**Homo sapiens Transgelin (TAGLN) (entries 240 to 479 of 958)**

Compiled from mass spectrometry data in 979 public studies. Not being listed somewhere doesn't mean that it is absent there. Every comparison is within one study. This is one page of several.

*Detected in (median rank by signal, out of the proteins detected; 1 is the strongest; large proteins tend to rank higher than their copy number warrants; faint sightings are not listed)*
* Huh7 cells: #510 of 8200 (5 studies, 84 to 4300)
* pancreas: #350 of 3600 (6 studies, 280 to 3500)
* NCI-H1650 cells: #340 of 3300 (1 study)
* coronary artery endothelial cells: #360 of 3900 (4 studies, 110 to 1700)
* muscle-tendon tissue: #320 of 3000 (1 study)
* frontal cortex: #350 of 3300 (5 studies, 240 to 660)
* medulloblastoma tumor: #560 of 8300 (1 study)
* pancreatic duct-like organoids: #440 of 5200 (2 studies, 220 to 660)
* iris: #320 of 2800 (1 study)
* epiretinal membrane: #210 of 1200 (1 study)
* palmar fascia: #82 of 160 (1 study)
* outer annulus fibrosus: #250 of 1500 (1 study)
* HFF cells infected with parasites (Toxoplasma gondii with Homo sapiens): #420 of 4000 (1 study)
* lung alveoli: #280 of 1700 (1 study)
* surgical drain fluid: #280 of 1700 (1 study)
* iPSC-derived midbrain progenitor cells: #560 of 6700 (1 study)
* mammary epithelial and breast cancer cell lines: #460 of 4300 (1 study)
* iPSC-derived cardiomyocyte differentiation culture: #480 of 4400 (1 study)
* blood: #230 of 950 (1 study)
* medulloblastoma: #650 of 7700 (2 studies, 540 to 760)
* glioblastoma: #390 of 2700 (6 studies, 41 to 2200)
* HGEK-16 gingival keratinocytes (Homo sapiens with Aggregatibacter actinomycetemcomitans): #430 of 3300 (1 study)
* OVSAHO cells: #530 of 5000 (1 study)
* PNT1A cells: #550 of 5300 (1 study)
* HMEC-1 cells: #430 of 3300 (1 study)
* tonsil: #450 of 3600 (2 studies, 330 to 580)
* inner annulus fibrosus: #240 of 970 (1 study)
* prostate tumor xenograft: #300 of 1500 (1 study)
* embryonic stem cells: #660 of 7100 (6 studies, 340 to 2300)
* metastatic pancreatic ductal adenocarcinoma tumor: #660 of 7000 (1 study)
* alveoli: #300 of 1400 (1 study)
* heart: #480 of 3500 (4 studies, 160 to 1200)
* lung fibroblasts on scaffold: #160 of 390 (1 study)
* HUVEC: #660 of 6300 (6 studies, 30 to 4200)
* C-28/I2 cells: #510 of 3800 (1 study)
* T24 cells: #630 of 5700 (3 studies, 550 to 1200)
* honeycomb cyst airway: #500 of 3500 (1 study)
* BT40 cells: #580 of 4600 (1 study)
* premotor cortex: #520 of 3700 (1 study)
* HGEK-16 gingival keratinocytes (Homo sapiens with Aggregatibacter aphrophilus): #490 of 3300 (1 study)
* BeWo b30 cells: #540 of 4000 (1 study)
* testis: #530 of 3900 (2 studies, 170 to 900)
* placenta barrier model: #730 of 7000 (1 study)
* soleus muscle: #600 of 4700 (2 studies, 480 to 720)
* bronchial epithelial cells (Homo sapiens with Severe acute respiratory syndrome coronavirus 2): #640 of 5400 (1 study)
* 2102Ep cells: #500 of 3200 (1 study)
* Merkel cell carcinoma xenograft tumor (Homo sapiens with Mus musculus): #920 of 11000 (1 study)
* U2OS cells: #660 of 5400 (17 studies, middle half 390 to 1300)
* skin tumor: #720 of 6500 (1 study)
* peritoneum: #160 of 320 (1 study)
* A2780 cells: #700 of 6100 (4 studies, 240 to 890)
* induced pluripotent stem cells: #760 of 7000 (20 studies, middle half 400 to 1200)
* adipocytes: #560 of 3700 (2 studies, 330 to 790)
* myocardium: #500 of 2800 (1 study)
* HGEK-16 gingival keratinocytes (Homo sapiens with Aggregatibacter aphrophilus with Aggregatibacter actinomycetemcomitans): #550 of 3300 (1 study)
* heart left ventricle: #540 of 3100 (5 studies, 300 to 1400)
* retinal pigment epithelium: #850 of 7100 (1 study)
* BEAS-2B cells: #730 of 5200 (2 studies, 93 to 1400)
* amniotic fluid cells: #420 of 1800 (3 studies, 200 to 480)
* colon organoids: #700 of 4800 (2 studies, 340 to 1100)
* NCI-H292 cells: #790 of 6000 (1 study)
* teratoma: #610 of 3400 (1 study)
* OVCAR-8 cells: #810 of 6000 (3 studies, 720 to 830)
* SK-MEL-147 cells: #940 of 8000 (1 study)
* liver: #730 of 4800 (18 studies, middle half 450 to 1500)
* lung microvascular endothelial cells: #720 of 4600 (1 study)
* sonicate fluid: #470 of 1900 (2 studies, 220 to 710)
* 2-cell embryo: #850 of 6100 (1 study)
* liver spheroids: #840 of 5900 (1 study)
* olfactory bulb: #600 of 3000 (2 studies, 440 to 770)
* intestine: #540 of 2400 (2 studies, 17 to 1100)
* epidermis of skin equivalent: #680 of 3700 (1 study)
* trophectoderm-like cells: #1100 of 8600 (1 study)
* colon goblet cells: #940 of 6800 (1 study)
* blood serum: #340 of 890 (2 studies, 280 to 410)
* cardiac microtissue: #670 of 3300 (1 study)
* tubulointerstitium: #430 of 1300 (1 study)
* blood outgrowth endothelial cells: #1100 of 8300 (1 study)
* LPS141 cells: #980 of 6600 (1 study)
* right ventricle myocardium: #630 of 2600 (1 study)
* renal proximal tubular epithelial cells: #1100 of 7500 (1 study)
* H4 cells: #890 of 5100 (1 study)
* cerebral arteries: #260 of 430 (1 study)
* SNU-423 cells: #1000 of 6600 (1 study)
* DKFZ-BT66 cells: #960 of 5700 (1 study)
* left ventricle myocardium: #650 of 2700 (3 studies, 180 to 930)
* skeletal muscle: #590 of 2100 (16 studies, middle half 520 to 900)
* BT12 cells: #620 of 2400 (1 study)
* bronchial epithelial cells (Homo sapiens with Severe acute respiratory syndrome-related coronavirus): #940 of 5400 (1 study)
* white matter: #770 of 3600 (3 studies, 600 to 1600)
* renal proximal tubular epithelial cells (Homo sapiens with BK polyomavirus): #1100 of 7500 (1 study)
* cerebellar cortex: #500 of 1500 (1 study)
* skull: #850 of 4200 (2 studies, 850 to 860)
* decidua: #570 of 1900 (1 study)
* NP/inner annulus fibrosus: #420 of 990 (1 study)
* iPS cells: #770 of 3400 (5 studies, 280 to 1200)
* HGEK-16 gingival keratinocytes: #760 of 3100 (1 study)
* nucleus pulposus: #400 of 830 (1 study)
* liver sinusoidal endothelial cells: #1100 of 6800 (1 study)
* RKO cells: #1100 of 6500 (6 studies, 650 to 3100)
* iPSC-derived neural stem cells: #550 of 1500 (1 study)
* iPSC-derived neural stem cells (Homo sapiens with Dengue virus): #550 of 1500 (1 study)
* amygdala: #590 of 1700 (1 study)
* follicular fluid: #450 of 980 (1 study)
* bone marrow-derived mesenchymal stromal cells: #360 of 650 (1 study)
* pericytes (Homo sapiens with Human immunodeficiency virus 1 with Severe acute respiratory syndrome coronavirus 2): #1200 of 6500 (1 study)
* brain: #1000 of 5100 (3 studies, 1000 to 1500)
* prefrontal cortex: #1000 of 5100 (2 studies, 410 to 1600)
* internal thoracic artery endothelial cells: #790 of 3000 (1 study)
* hESC-derived organoids: #1200 of 7200 (1 study)
* LS174T cells: #1100 of 6000 (1 study)
* thrombus: #710 of 2300 (1 study)
* A1847 cells: #980 of 4400 (1 study)
* iPSC-derived podocytes: #890 of 3400 (1 study)
* HFE145 cells: #750 of 2400 (1 study)
* cerebrospinal fluid: #500 of 1000 (14 studies, middle half 390 to 600)
* craniopharyngioma: #940 of 3600 (1 study)
* glioblastoma tumor: #870 of 3100 (1 study)
* cultured adipocytes: #1200 of 6000 (1 study)
* DKFZ-BT40 cells: #1200 of 5600 (1 study)
* hippocampus: #1000 of 4200 (3 studies, 720 to 2200)
* middle temporal gyrus: #930 of 3200 (1 study)
* drain fluid: #640 of 1500 (1 study)
* pluripotent stem cells: #1300 of 5600 (1 study)
* high-grade glioma: #1000 of 3500 (2 studies, 560 to 1400)
* SNU-387 cells: #1400 of 6300 (2 studies, 530 to 2200)
* umbilical vein endothelial cells: #1300 of 5400 (5 studies, 310 to 2200)
* H292 cells: #710 of 1700 (1 study)
* HSMM-C3 cells: #1100 of 4100 (1 study)
* SNU-C5 cells (Homo sapiens with Escherichia coli): #1700 of 9100 (1 study)
* granulosa cells: #1100 of 4000 (4 studies, 850 to 1900)
* MCF7 and T47D cells: #1500 of 7400 (1 study)
* A549 cells (Homo sapiens with Influenza B virus): #1300 of 5300 (1 study)
* CaOV3 cells: #1300 of 5000 (1 study)
* lung endothelial cells: #1700 of 8500 (1 study)
* H1975 cells: #1000 of 3000 (1 study)
* neuroblastoma cells: #520 of 800 (1 study)
* iPSC-derived neural stem cells (Homo sapiens with Zika virus): #710 of 1500 (1 study)
* cortical neurons: #860 of 2200 (1 study)
* HFE cells: #760 of 1700 (1 study)
* SNU-C5 cells: #1700 of 8000 (1 study)
* bile: #840 of 2000 (2 studies, 800 to 890)
* proximal tubular epithelial cells: #1500 of 6400 (1 study)
* organotypic epidermis: #1500 of 6700 (1 study)
* VL-17A cells: #1500 of 6100 (1 study)
* vertebra: #1400 of 5700 (1 study)
* iPSC-derived macrophages: #1600 of 7200 (2 studies, 1300 to 2000)
* germinal vesicle oocytes: #1500 of 6000 (1 study)
* DU145 cells: #1500 of 6200 (2 studies, 610 to 2400)
* cerebellum: #1200 of 3700 (3 studies, 720 to 2100)
* skeletal muscle fibers: #970 of 2400 (4 studies, 870 to 1200)
* Ishikawa cells: #1500 of 5400 (2 studies, 360 to 2600)
* brainstem: #1300 of 4000 (1 study)
* bronchial epithelial cells: #1400 of 4600 (2 studies, 1100 to 1600)
* pericytes (Homo sapiens with Severe acute respiratory syndrome coronavirus 2): #1600 of 6500 (1 study)
* Hep3B2.1-7 cells: #1700 of 6600 (1 study)
* skull bone marrow: #1400 of 4300 (1 study)
* retina: #1300 of 4100 (2 studies)
* iPSC-derived retinal pigment epithelium: #1800 of 7600 (1 study)
* kidney organoids: #1300 of 3800 (2 studies, 1100 to 1500)
* iPSC-derived midbrain dopaminergic neurons: #1800 of 6800 (2 studies, 410 to 3100)
* OV231 cells: #1800 of 7200 (1 study)
* N/TERT keratinocytes: #1500 of 4700 (1 study)
* chorionic villi: #840 of 1500 (1 study)
* C-33 A cells: #800 of 1400 (1 study)
* sensorimotor cortex: #1200 of 3200 (1 study)
* blastocyst: #1700 of 5800 (1 study)
* type 2 skeletal muscle fibers: #970 of 1900 (1 study)
* cartilage chondrocytes: #1300 of 3100 (1 study)
* ileal surface epithelium: #740 of 1100 (1 study)
* gastric tumor tissue immune cells: #920 of 1600 (1 study)
* JSQ-3 cells: #1300 of 3300 (1 study)
* choroid plexus organoids: #1800 of 6300 (1 study)
* intracellular in epithelial cells (Pseudomonas aeruginosa with Homo sapiens): #1500 of 4200 (1 study)
* HCA2 fibroblasts: #1000 of 2000 (1 study)
* DAOY cells: #1800 of 5900 (2 studies, 1700 to 2000)
* ACH-3P cells: #1200 of 2600 (1 study)
* cardiac endothelial cells: #2200 of 8400 (1 study)
* Caki-1 cells: #1400 of 3400 (1 study)
* H9 embryonic stem cells: #1600 of 4600 (1 study)
* dermal lymphatic endothelial cells: #1700 of 4600 (1 study)
* HepG2 cells: #1900 of 6000 (18 studies, middle half 1100 to 2400)
* type 1 skeletal muscle fibers: #1100 of 1900 (1 study)
* pancreatic islets: #1700 of 4700 (3 studies, 1000 to 2500)
* SiHa cells (Homo sapiens with Human papillomavirus type 16): #1600 of 3900 (1 study)
* ACHN cells: #1500 of 3400 (1 study)
* ABC-1 cells: #1500 of 3300 (1 study)
* gingiva: #960 of 1400 (1 study)
* SF188 cells: #1300 of 2800 (1 study)
* colorectal cancer organoids: #2000 of 6200 (1 study)
* NT2-D1 cells: #1800 of 4800 (1 study)
* pancreatic β-like cell spheroids: #1300 of 2400 (1 study)
* bronchoalveolar lavage fluid: #1100 of 1800 (1 study)
* stem cell-derived cerebral organoids: #1900 of 5600 (1 study)
* cerebral cortex: #1900 of 5500 (4 studies, 520 to 3200)
* SK-N-BE(2) cells: #2000 of 6000 (1 study)
* amnion: #1200 of 2100 (1 study)
* QH cells: #1600 of 3500 (1 study)
* epidermal keratinocytes: #1200 of 2100 (2 studies, 590 to 1800)
* uterine fluid: #1300 of 2400 (1 study)
* SH-SY5Y cells: #2400 of 8000 (6 studies, 18 to 6000)
* neutrophils: #1900 of 5000 (1 study)
* aortic endothelial cells: #2100 of 6100 (2 studies, 1900 to 2400)
* articular chondrocytes: #1700 of 4000 (2 studies, 41 to 3400)
* pelvis: #2000 of 5400 (1 study)
* pheochromocytoma cells: #1700 of 3600 (1 study)
* pericytes: #2300 of 6500 (1 study)
* CA1 region of hippocampus: #2100 of 5300 (1 study)
* telencephalic organoids: #2200 of 5900 (1 study)
* iPSC-derived microglia: #1300 of 2100 (1 study)
* exocrine pancreas: #2300 of 5800 (2 studies, 1800 to 2700)
* induced neurons: #2100 of 4800 (4 studies, 530 to 2600)
* substantia nigra: #2100 of 5000 (2 studies, 2000 to 2300)
* limbal epithelial stem cells: #1900 of 4100 (1 study)
* A549 cells (Homo sapiens with Severe acute respiratory syndrome coronavirus 2): #2300 of 6000 (2 studies, 1800 to 2800)
* MO3.13 cells: #1700 of 3100 (1 study)
* HaCaT cells: #2800 of 8400 (3 studies, 2800 to 3500)
* ReN-derived astrocytes: #1500 of 2300 (1 study)
* OE19 cells: #1700 of 3200 (1 study)
* BLM cells: #2700 of 7700 (1 study)
* SW480 cells: #2800 of 8500 (3 studies, 1300 to 4300)
* HK-2 cells: #2100 of 4600 (2 studies, 1700 to 2500)
* hCMEC/D3 cells: #2300 of 5500 (2 studies, 920 to 3600)
* endothelial colony forming cells: #2800 of 8300 (1 study)
* entorhinal cortex: #2200 of 4800 (1 study)
* differentiated neural progenitor cells: #2400 of 5900 (1 study)
* iPSC-derived neuronal cells: #2700 of 7600 (1 study)
* A549 cells: #2600 of 7100 (14 studies, middle half 1200 to 4100)
* SCC13 cells: #2100 of 4400 (1 study)
* skin organoid epidermis: #2700 of 7100 (1 study)
* C3A cells: #1900 of 3400 (1 study)
* MDA-MB-231 cells: #2400 of 5800 (10 studies, middle half 1600 to 3500)
* gastric cancer cell lines: #2800 of 7500 (1 study)
* Huh7 xenograft tumor (Homo sapiens with Mus musculus): #2200 of 4400 (1 study)
* SU.86.86 cells: #2900 of 7900 (1 study)
* hepatocyte spheroids: #1900 of 3200 (1 study)
* frontal lobe: #1900 of 3000 (1 study)
* MCF10A cells: #2700 of 6300 (5 studies, 1900 to 3200)
* perirhinal cortex: #2400 of 4900 (1 study)
* keratinocytes: #2200 of 4100 (4 studies, 17 to 2700)